**Sf3b4, Splicing factor 3B subunit 4 in Mus musculus**

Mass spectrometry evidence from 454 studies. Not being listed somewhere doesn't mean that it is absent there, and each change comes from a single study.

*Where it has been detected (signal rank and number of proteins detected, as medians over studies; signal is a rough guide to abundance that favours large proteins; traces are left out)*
- hepatoma cells | no. 700 of 8600 (1 study)
- RAW264.7 cells (Mus musculus with Streptococcus suis) | no. 440 of 2800 (1 study)
- marginal zone B cells | no. 620 of 4900 (1 study)
- splenic marginal zone B cells | no. 620 of 4900 (1 study)
- Renca cells | no. 280 of 920 (1 study)
- pluripotent stem cells | no. 790 of 7000 (1 study)
- J774A.1 cells | no. 910 of 5900 (1 study)
- retinal progenitor cells | no. 830 of 4700 (1 study)
- hematopoietic stem cells | no. 860 of 5100 (2 studies, 580 to 1200)
- Hepa 1-6 cells | no. 980 of 6100 (2 studies, 660 to 1300)
- spinal cord stem cell cultures | no. 880 of 4900 (1 study)
- lung adenocarcinoma cells | no. 950 of 5500 (1 study)
- LSK hematopoietic stem and progenitor cells | no. 520 of 1500 (1 study)
- pancreatic cancer cells | no. 1200 of 7100 (1 study)
- activated splenocytes | no. 1000 of 5000 (1 study)
- BMA3.1A7 cells | no. 1100 of 5500 (1 study)
- AML cells | no. 1100 of 5600 (1 study)
- C2C12 myoblasts | no. 600 of 1700 (1 study)
- granulosa cells | no. 840 of 3200 (1 study)
- CD8+ T cells | no. 1200 of 6500 (15 studies, middle half 940 to 1700)
- neuroblastoma tumor | no. 1400 of 8200 (2 studies, 960 to 1900)
- activated B cells | no. 1400 of 7800 (2 studies, 1200 to 1600)
- pre-B cells | no. 890 of 3000 (2 studies, 510 to 1300)
- intestinal epithelial cells | no. 1400 of 7300 (1 study)
- CD4+ T cells | no. 1300 of 6600 (8 studies, middle half 1100 to 1900)
- mammary tumor cells | no. 850 of 2700 (1 study)
- IMG microglial cells | no. 1500 of 7700 (2 studies, 1200 to 1700)
- spleen T cells | no. 970 of 3300 (1 study)
- Neuro-2a cells | no. 1400 of 6900 (3 studies, 900 to 1600)
- splenic CD4+ T cells | no. 720 of 1700 (1 study)
- spermatogonia | no. 1500 of 7300 (1 study)
- microglia | no. 1400 of 6100 (8 studies, middle half 1200 to 2400)
- T cells | no. 1300 of 5100 (4 studies, 620 to 2300)
- natural killer cells | no. 1200 of 4600 (2 studies, 1100 to 1400)
- preCFU-E bone marrow progenitors | no. 1200 of 4400 (1 study)
- neocortex | no. 1300 of 5100 (1 study)
- dentate gyrus granule cell layer | no. 1100 of 3700 (1 study)
- Pfa1 embryonic fibroblasts | no. 820 of 1900 (1 study)
- oocytes and preimplantation embryos | no. 980 of 2600 (1 study)
- activated T cells | no. 920 of 2300 (1 study)
- Hoxb8-derived neutrophils | no. 1200 of 3900 (1 study)
- KP-1 cells | no. 1200 of 3600 (1 study)
- naive CD8+ T cells | no. 1400 of 4700 (2 studies, 1000 to 1700)
- colon epithelium (Mus musculus with Citrobacter rodentium) | no. 1600 of 6300 (1 study)
- γδT17 cells | no. 1600 of 6100 (1 study)
- preMegE bone marrow progenitors | no. 1300 of 4200 (1 study)
- neural stem cells | no. 1300 of 4000 (3 studies, 870 to 2100)
- round spermatids | no. 1600 of 6100 (2 studies)
- naive CD4+ T cells | no. 1000 of 2300 (2 studies, 850 to 1200)
- embryonic stem cells | no. 1500 of 4900 (25 studies, middle half 1300 to 2200)
- splenic red pulp macrophages | no. 1700 of 6400 (1 study)
- RAW264.7 cells | no. 1500 of 4900 (5 studies, 930 to 2800)
- spermatocytes | no. 1800 of 7000 (1 study)
- Pfa1 cells | no. 1400 of 4100 (1 study)
- MutuDC cells | no. 1800 of 6400 (1 study)
- spleen | no. 1900 of 7800 (8 studies, middle half 1600 to 2300)
- bone marrow-derived dendritic cells | no. 1200 of 3200 (1 study)
- KPK cells | no. 1300 of 3700 (1 study)
- immortalized macrophages | no. 1600 of 4900 (1 study)
- cytotoxic T cells | no. 1800 of 6600 (5 studies, 1400 to 2000)
- mini-oocytes | no. 1800 of 6000 (1 study)
- spleen B cells | no. 1800 of 5900 (2 studies)
- somites | no. 2000 of 7500 (1 study)
- bone marrow pro/pre-B cells | no. 1500 of 4200 (1 study)
- primary neurons | no. 2300 of 9200 (1 study)
- CLU177 cells | no. 1500 of 4100 (1 study)
- cortical cultures | no. 1200 of 2700 (2 studies, 710 to 1700)
- AML12 cells | no. 1800 of 5800 (2 studies, 1800 to 1900)
- spinal cord neural stem cells | no. 1800 of 5400 (1 study)
- tail tendon | no. 1200 of 2300 (1 study)
- Th17 cells | no. 1600 of 4600 (2 studies, 1600 to 1700)
- neural retina | no. 1900 of 6200 (2 studies, 1400 to 2400)
- cortical cultures (Mus musculus with Human alphaherpesvirus 1) | no. 1500 of 4100 (1 study)
- immortalized bone marrow-derived macrophages | no. 1700 of 5100 (3 studies, 1200 to 2400)
- iKras PDAC cells | no. 1800 of 5100 (1 study)
- Hoxb8 progenitor cells | no. 1700 of 4800 (1 study)
- T-cell blasts | no. 1600 of 4100 (1 study)
- GT1-7 cells | no. 1600 of 4200 (1 study)
- anterior presomitic mesoderm | no. 2200 of 7500 (1 study)
- retina | no. 1800 of 4800 (7 studies, 1100 to 4600)
- muscle stem cells | no. 2000 of 5900 (2 studies, 1800 to 2100)
- primary myoblasts | no. 1800 of 5000 (2 studies, 1300 to 2300)
- embryonic fibroblasts | no. 1800 of 5000 (25 studies, middle half 1600 to 2400)
- gastruloids | no. 1800 of 5000 (1 study)
- kidney medullary cells | no. 1700 of 4200 (1 study)
- leukemia stem cells | no. 2000 of 6100 (2 studies, 1600 to 2400)
- fibroblasts | no. 2100 of 6400 (2 studies, 1300 to 2800)
- CGR8 cells | no. 2000 of 6000 (1 study)
- Hoxb8-FL cells | no. 1300 of 2600 (1 study)
- LM3 cells | no. 2000 of 5800 (1 study)
- lineage-negative bone marrow cells | no. 1600 of 4000 (1 study)
- intestine | no. 2300 of 7800 (2 studies, 2100 to 2500)
- E0771 cells | no. 2000 of 6000 (1 study)
- kidney glomerulus | no. 2400 of 8800 (1 study)
- hippocampal CA pyramidal cell layer | no. 1600 of 3800 (1 study)
- head | no. 2000 of 5800 (1 study)
- embryo head | no. 2300 of 7400 (1 study)
- synovial fluid cells | no. 1500 of 3100 (1 study)
- Ba/F3 cells | no. 1900 of 4900 (3 studies, 830 to 2900)
- NIH-3T3 cells | no. 1900 of 5300 (6 studies, 1100 to 2300)
- colon | no. 2300 of 7500 (5 studies, 1500 to 3100)
- neural progenitor cells | no. 1800 of 4600 (2 studies, 1300 to 2400)
- blood progenitor cells | no. 2400 of 8300 (1 study)
- thymus | no. 2400 of 7900 (2 studies, 1600 to 3300)
- blastocyst | no. 1900 of 5100 (2 studies, 1600 to 2300)
- small cell lung cancer cells | no. 2100 of 5700 (1 study)
- cerebellum | no. 2200 of 6600 (5 studies, 1600 to 2700)
- cortical neurons | no. 2100 of 6000 (5 studies, 730 to 4200)
- peritoneal macrophages | no. 2300 of 6800 (1 study)
- cerebral microvessels | no. 1300 of 2300 (1 study)
- bone marrow neutrophils | no. 1800 of 4100 (2 studies)
- macrophages | no. 2100 of 5500 (2 studies, 1600 to 2500)
- C2C12 myotubes | no. 2100 of 5400 (2 studies, 1600 to 2500)
- liver sinusoidal endothelial cells | no. 2300 of 6500 (1 study)
- testis | no. 2600 of 8400 (5 studies, 1800 to 4000)
- posterior presomitic mesoderm | no. 2400 of 7400 (1 study)
- B cells | no. 2200 of 6000 (3 studies, 1700 to 2700)
- hepatocytes | no. 2100 of 5300 (4 studies, 820 to 3900)
- embryonic cerebral cortex | no. 2200 of 6200 (2 studies, 1400 to 3000)
- CT26 cells | no. 1300 of 2100 (1 study)
- colon epithelial cells | no. 2000 of 4700 (4 studies, 1500 to 4100)
- cardiac outflow tract | no. 2300 of 6200 (1 study)
- kidney tubules | no. 2300 of 6100 (2 studies, 2200 to 2300)
- hematopoietic progenitor cells | no. 2400 of 6600 (1 study)
- astrocytes | no. 2400 of 6800 (2 studies, 810 to 4100)
- liver-recruited macrophages | no. 2000 of 4600 (1 study)
- cecum | no. 1900 of 4200 (1 study)
- forebrain | no. 2600 of 7600 (1 study)
- lung | no. 2600 of 7300 (8 studies, middle half 2200 to 3200)
- ovary | no. 2500 of 6900 (2 studies, 1800 to 3300)
- intestinal organoids | no. 2100 of 4600 (3 studies, 1700 to 2100)
- morula | no. 2000 of 4300 (2 studies, 860 to 3100)
- skeletal muscle | no. 2700 of 7500 (2 studies, 2500 to 2800)
- peritoneal exudate cells | no. 2100 of 4700 (1 study)
- small intestine | no. 2600 of 6900 (1 study)
- Hoxb8-derived macrophages | no. 2200 of 5100 (2 studies, 1300 to 3100)
- cortical GFP-negative cells | no. 1900 of 3900 (2 studies, 1400 to 2500)
- Y1 cells | no. 1800 of 3400 (1 study)
- pancreatic islets | no. 2400 of 5700 (4 studies, 1500 to 3500)
- MEF cells | no. 2300 of 5100 (1 study)
- ML-1 cells | no. 2700 of 7000 (1 study)
- dorsal root ganglion | no. 3000 of 8800 (2 studies, 2900 to 3200)
- primary hepatocytes | no. 2300 of 4900 (2 studies, 1400 to 3200)
- BV-2 cells | no. 2500 of 6000 (3 studies, 1300 to 2700)
- brain endothelial cells | no. 2300 of 4900 (4 studies, 1700 to 4700)
- Th2 cells | no. 2800 of 7100 (1 study)
- calvarial osteoblasts | no. 2300 of 4800 (1 study)
- lung fibroblasts | no. 2800 of 7100 (1 study)
- bone marrow-derived macrophages | no. 2700 of 6200 (8 studies, middle half 1700 to 3400)
- lung neutrophils | no. 2100 of 4000 (2 studies, 2000 to 2200)
- cortical thymic epithelial cells | no. 1800 of 2900 (1 study)
- lung tumor | no. 2300 of 4400 (1 study)
- blood basophils | no. 2100 of 3700 (1 study)
- alveolar macrophages | no. 2200 of 4000 (1 study)
- NCU10K cells | no. 2100 of 3600 (1 study)
- lymph node fibroblastic reticular cells | no. 1800 of 2800 (1 study)
- lymph node T cells | no. 2900 of 7000 (1 study)
- cerebral cortex | no. 2900 of 6900 (4 studies, 2700 to 3000)
- glomerulus | no. 3000 of 7200 (2 studies)
- skin | no. 2600 of 5500 (2 studies, 1800 to 3500)
- full-grown oocytes | no. 2000 of 3200 (2 studies, 1500 to 2500)
- epididymal white adipose tissue | no. 2800 of 6100 (2 studies, 2700 to 2900)
- pericytes | no. 2500 of 5000 (1 study)
- cortical neurons (Mus musculus with West Nile virus) | no. 2500 of 4800 (1 study)
- small intestine epithelium | no. 2600 of 4900 (1 study)
- osteoclasts | no. 2200 of 3400 (1 study)
- N9 microglia | no. 3000 of 6300 (1 study)
- forepaw | no. 2200 of 3500 (1 study)
- liver | no. 2900 of 5700 (44 studies, middle half 2300 to 3400)
- heart | no. 2800 of 5200 (6 studies, 2200 to 3700)
- oocytes | no. 2400 of 3900 (3 studies, 1200 to 2400)
- kidney | no. 3100 of 6600 (12 studies, middle half 2700 to 3700)
- embryo | no. 2800 of 5400 (2 studies, 2200 to 3400)
- paw skin | no. 3200 of 6900 (2 studies, 3000 to 3400)
- cortico-hippocampal neurons | no. 2400 of 3800 (1 study)
- bone marrow monocytes | no. 2500 of 4100 (1 study)
- NSC-34 cells | no. 3100 of 6300 (1 study)
- ileum | no. 3100 of 6100 (1 study)
- pancreas | no. 3400 of 7400 (2 studies, 3300 to 3600)
- mast cells | no. 3300 of 6600 (1 study)
- cultured microglia | no. 3400 of 7000 (1 study)
- distal colon | no. 3100 of 6000 (1 study)
- preosteoclasts | no. 3000 of 5600 (1 study)
- stomach | no. 3700 of 8000 (2 studies, 3300 to 4000)
- hippocampus | no. 3400 of 6600 (11 studies, middle half 3100 to 3700)
- 8-cell embryo | no. 2600 of 3900 (2 studies, 1500 to 3700)
- pancreatic epithelial cells | no. 3100 of 5400 (1 study)
- sublingual gland | no. 2600 of 3900 (1 study)
- brown adipose tissue | no. 3200 of 6000 (5 studies, 3000 to 4700)
- proximal colon | no. 3200 of 5900 (1 study)
- frontal cortex | no. 3100 of 5400 (2 studies, 2900 to 3400)
- C2C12 cells | no. 3300 of 6100 (2 studies, 1600 to 5000)
- gonadal white adipocytes | no. 3700 of 7600 (1 study)
- hippocampal graft (Homo sapiens with Mus musculus) | no. 3800 of 7600 (1 study)
- peritoneal mast cells | no. 3000 of 4700 (1 study)
- bEnd.3 cells | no. 3300 of 5300 (2 studies, 2800 to 3700)
- LLC cells | no. 3300 of 5500 (1 study)
- sciatic nerve | no. 3700 of 6700 (4 studies, 2700 to 4200)
- brain | no. 3500 of 6100 (19 studies, middle half 3100 to 4500)
- striatum | no. 3400 of 5600 (4 studies, 2700 to 6100)
- right ventricle | no. 3300 of 4900 (1 study)
- MH22a cells | no. 3800 of 6300 (1 study)
- adipose tissue | no. 3800 of 6500 (1 study)
- B16 cells | no. 3700 of 5600 (1 study)
- femur | no. 3900 of 6200 (1 study)
- skin fibroblasts | no. 3700 of 5400 (1 study)
- forearm bone | no. 4200 of 6400 (1 study)
- cortical astrocytes | no. 4300 of 6500 (1 study)
- spinal cord macrophages | no. 4900 of 8400 (1 study)
- prefrontal cortex | no. 4200 of 6200 (3 studies, 3400 to 4500)
- visceral adipose tissue | no. 5200 of 8700 (1 study)
- thoracic aorta | no. 5100 of 7900 (1 study)
- subcutaneous adipose tissue | no. 5600 of 8700 (1 study)

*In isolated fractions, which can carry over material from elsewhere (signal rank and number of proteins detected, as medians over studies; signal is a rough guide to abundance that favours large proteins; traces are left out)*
- liver, pericentric heterochromatin | no. 160 of 2100 (1 study)
- liver, nucleus | no. 200 of 2800 (1 study)
- RAW264.7 cells, phagosomes | no. 220 of 2800 (1 study)
- embryonic fibroblasts, chromatin gradient fraction 2 | no. 210 of 1900 (1 study)
- brain, nucleus | no. 280 of 3100 (1 study)
- embryonic stem cells, acid-extracted histones | no. 200 of 1200 (1 study)
- brain, pericentric heterochromatin | no. 350 of 2800 (1 study)
- pachytene/diplotene/diakinesis spermatocytes, chromatin | no. 360 of 2000 (1 study)
- embryonic stem cells, nucleus | no. 640 of 5400 (2 studies, 390 to 890)
- kidney, nuclear extract | no. 760 of 7200 (1 study)
- pluripotent stem cells, chromatin | no. 670 of 5600 (1 study)
- prostate dorsolateral lobe, extracellular matrix | no. 340 of 1200 (1 study)
- embryonic stem cells, nuclear extract | no. 620 of 3200 (2 studies, 560 to 690)
- leptotene/zygotene spermatocytes, chromatin | no. 450 of 1700 (1 study)
- forebrain excitatory neurons, nucleus | no. 610 of 2100 (1 study)
- iKras PDAC cells, RNA-bound proteins (OOPS interface) | no. 630 of 2200 (1 study)
- stem cells, chromatin | no. 890 of 4300 (1 study)
- liver, nuclear extract | no. 1200 of 6500 (1 study)
- embryonic stem cells, chromatin | no. 1300 of 7900 (1 study)
- C2C12 cells, nucleus | no. 1200 of 5800 (1 study)
- bone marrow, cytoplasm | no. 1600 of 7300 (1 study)
- lung, nuclear extract | no. 1700 of 7400 (1 study)
- bone marrow, membranes | no. 2300 of 8500 (1 study)
- brain microvessels, microvascular fragments | no. 2500 of 9100 (1 study)

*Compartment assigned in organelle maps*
- nucleus | liver, RAW264.7 cells
- nucleus, non-chromatin | E14TG2a cells

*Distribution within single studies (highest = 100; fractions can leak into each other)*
- blastocyst 100, morula 43, 8-cell embryo 32, 4-cell embryo 31, down to late 1-cell embryo 19
- microglia 100, BV-2 cells 33, cultured microglia 16
- cortical neurons nucleus 100, cortical oligodendrocytes nucleus 42, cortical microglia nucleus 24
- fractions of neural stem cells: nucleus 100, whole 31, cytosol 30
- cerebellum 100, olfactory bulb 81, frontal cortex 64, hippocampus 63, down to striatum 49
- fractions of 4T1 cells: 2800 g pellet 100, large extracellular vesicles 73, small extracellular vesicles 59, blebbisomes 45, down to motile vesicles 9

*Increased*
- blastocysts from C57BL/6J female x PWK/PhJ male mice, cultured in vitro from 8-cell embryos vs full-grown oocytes of C57BL/6J female mice | blastocyst vs full-grown oocyte | 4.4-fold (n=2)
- activated CD8+ T cells from mice | NAE1 knockout vs wild type | 2.2-fold (n=4)
- EpCAM+ colonic epithelial cells sorted from distal colon of C57BL/6 mice | wild-type C. rodentium-attached cells (6 dpi) vs uninfected | 1.3-fold (n=3)
- mouse embryonic stem cells (E14TG2a) differentiated towards epiblast-like cells | 24 h of epiblast-like cell induction vs untreated | 1.6-fold (n=4)
- mouse E14Tg2a embryonic stem cells | 2iL to serum/LIF for 1 day vs 2iL | 1.7-fold (n=3)
- mouse embryonic stem cell-derived gastruloids | 48 h vs 0 h | 1.6-fold (n=3)
- intestinal epithelial cells isolated from the colon of mice | wild-type Citrobacter rodentium infection vs uninfected | 1.4-fold (n=2)
- liver of mice | liver-specific Lonp1 knockout vs wild type | 2.5-fold (n=3)
- cultured primary mouse mast cells | IL-4 vs untreated | 1.9-fold (n=4)
- cultured primary mouse mast cells | IgE and IL-4 vs untreated | 2.8-fold (n=4)
- cultured primary mouse mast cells | IgE and IL-33 vs untreated | 2.8-fold (n=4)
- cultured primary mouse mast cells | IL-4 and IL-33 vs untreated | 3.9-fold (n=4)
- cultured primary mouse mast cells | IgE, IL-4 and IL-33 vs untreated | 3.8-fold (n=4)
- oocyte-like cells (mini-oocytes) induced in culture from mouse embryonic stem cells vs fully grown oocytes collected from ovaries of mice | 8F mini-oocytes (day 21) vs in vivo fully grown oocytes | 1.7-fold (n=3)

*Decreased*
- cytoplasmic fraction of bone marrow cells from INR leukemic mice co-cultured with bone marrow endothelial cells | Compound 27 Elovl1 inhibitor (5 days) vs vehicle | 1.5-fold (n=3)
- membrane fraction of bone marrow cells from INR leukemic mice co-cultured with bone marrow endothelial cells | Compound 27 Elovl1 inhibitor (7 days) vs vehicle | 2.1-fold (n=3)
- CD8+ T cells from wild-type mice | CD3/CD28 stimulation for 48 h vs not stimulated, Foxk1 knockout | 1.9-fold (n=4)
- immortalized mouse macrophages with CRISPR MARCKS knockout | LPS (6 h) vs untreated, in MARCKS knockout cells | 1.5-fold (n=3)
- kidney of C57BL/6J mice | 4 weeks vs 1 week of age | 1.6-fold (n=10)
- primary hepatocytes isolated from liver of adult male C57BL/6NTac mice and 2D-cultured vs liver of adult male C57BL/6NTac mice | 24 h 2D culture of primary hepatocytes vs whole liver | 1.8-fold (n=8)
- flow-sorted splenic CD4+ T cells from Plasmodium chabaudi-infected mice at day 6 of infection | activated (CD11a-positive) vs control (CD11a-negative) CD4+ T cells, in P2rx7 knockout mice | 1.9-fold (n=3)
- subcutaneous white adipose tissue of adult male C57BL/6 mice | high-fat diet in low responders vs control diet | 2.6-fold (n=5)
- testes of adult mice | Mov10l1 conditional knockout vs littermate control | 1.6-fold (n=5)

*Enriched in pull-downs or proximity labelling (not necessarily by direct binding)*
- RNA-bound peptides from brain cells of 12-week-old wild-type and R6/2 Huntington's disease model mice | UV cross-linked vs non-cross-linked, wild type | quantified only in WT UV (n=5)
- RNA-bound peptides from brain cells of 12-week-old wild-type and R6/2 Huntington's disease model mice | UV cross-linked vs non-cross-linked, R6/2 model | quantified only in HD UV (n=5)
- anti-ID4 pull-downs from mouse Comma-Dβ mammary epithelial cells vs anti-IgG pull-downs from mouse Comma-Dβ mammary epithelial cells | ID4 pull-down vs IgG control | 4.9-fold (n=6)
- EU-RNA click-chemistry pull-downs from mouse embryonic stem cells | EU-labelled vs no-EU control, 0 h of NANOG degradation | quantified only in EU 0 h (n=3)
- EU-RNA click-chemistry pull-downs from mouse embryonic stem cells | EU-labelled vs no-EU control, 2 h of NANOG degradation | quantified only in EU 2 h (n=3)
- EU-RNA click-chemistry pull-downs from mouse embryonic stem cells | EU-labelled vs no-EU control, 6 h of NANOG degradation | quantified only in EU 6 h (n=3)
- phagosome lumen proximity-labeling pull-downs from immortalized mouse bone marrow-derived macrophages | HRP-coated bead phagosome labeling vs BSA-coated bead (no HRP) control | quantified only in HRP bead (n=3)
- phagosome lumen proximity-labeling pull-downs from immortalized mouse bone marrow-derived macrophages | HRP-coated E. coli phagosome labeling vs unlabeled E. coli control | quantified only in HRP E. coli (n=3)
- oligo-dT pull-downs of mRNA-bound proteins from mouse mIMCD-3 cells | UV-crosslinked vs non-crosslinked oligo-dT pull-down, normoxia | 2.4-fold (n=4)
- anti-pSer2-RNAPII immunoprecipitates from mouse embryonic fibroblasts vs anti-IgG control immunoprecipitates from mouse embryonic fibroblasts | pSer2-RNAPII pull-down vs IgG control | quantified only in pSer2-RNAPII IP (n=3)

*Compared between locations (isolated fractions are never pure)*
- extracellular vesicles from mouse 4T1 breast cancer cells | MoVes vs small EVs | 4.8-fold lower (n=3)
- extracellular vesicles from mouse 4T1 breast cancer cells | MoVes vs large EVs | 7-fold lower (n=3)
- Mus musculus | brain capillary fraction vs whole brain lysate | 2.2-fold higher (n=4)
- Mus musculus | isolated brain endothelial cells vs full brain tissue | 2.5-fold higher (n=4)
- Mus musculus | cerebellum vs frontal cortex | 1.5-fold higher (n=8)
- Mus musculus | secretory progenitors and deep crypt secretory cells vs stem cells | 1.7-fold higher (n=3)
- Mus musculus | GFP-positive interneurons vs GFP-negative cells, both from sham mice | 1.6-fold higher (n=6)
- Mus musculus | GFP-positive interneurons vs GFP-negative cells, both sham | 4.8-fold higher (n=6)
- Mus musculus nucleus | oligodendrocyte nuclei vs neuronal nuclei | 2.3-fold lower (n=4)
- Mus musculus | dorsal spinal cord vs dorsal root ganglia | 1.8-fold lower (n=6)
- Mus musculus nuclear extract | kidney vs liver, ZT4 | 1.7-fold higher (n=3)
- Mus musculus nuclear extract | lung vs liver, ZT7 | 1.6-fold lower (n=3)
- mouse neural stem cells | nucleus vs whole cell input | 3.3-fold higher (n=4)
- mouse neural stem cells | nucleus vs cytosol | 3.2-fold higher (n=4)
- Mus musculus | pDC vs cDC2 | 3.2-fold higher (n=4)
- Mus musculus T-cell blasts | exosomes vs parental cell lysate | 3.8-fold lower (n=3)